**RBCS2, Ribulose bisphosphate carboxylase small subunit, chloroplastic 2 in Glycine max**

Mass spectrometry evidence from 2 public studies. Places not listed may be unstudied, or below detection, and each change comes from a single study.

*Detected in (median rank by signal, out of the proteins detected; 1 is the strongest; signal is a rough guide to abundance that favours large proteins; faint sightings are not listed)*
  tofu — no. 180 of 1300 (1 study)
  leaf (Glycine max with Tetranychus urticae) — no. 410 of 840 (1 study)
  leaf — no. 470 of 850 (1 study)

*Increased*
  Tetranychus urticae infestation (21 days) vs not infested, in leaves of soybean plants (Glycine max): 2.5-fold (n=3)